Plasmodium falciparum PF3D7_0905900 (Coatomer subunit beta')

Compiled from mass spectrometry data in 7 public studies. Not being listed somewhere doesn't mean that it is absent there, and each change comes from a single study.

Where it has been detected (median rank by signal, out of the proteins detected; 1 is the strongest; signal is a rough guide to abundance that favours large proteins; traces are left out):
gametocytes [no. 690 of 4300 (1 study)]
cultured cells [no. 630 of 3500 (3 studies, 130 to 840)]
asexual blood stage (Plasmodium falciparum with Homo sapiens) [no. 960 of 5900 (1 study)]
stage V gametocytes [no. 720 of 2300 (1 study)]
cultured cells (Plasmodium falciparum with Homo sapiens) [no. 1300 of 2500 (1 study)]

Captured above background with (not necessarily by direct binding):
PfSAMS-GFP-BirA pull-down vs wild-type NF54 control pull-down — streptavidin pull-downs from schizont-stage Plasmodium falciparum NF54 parasites cultured in human erythrocytes — 2.3x (n=3)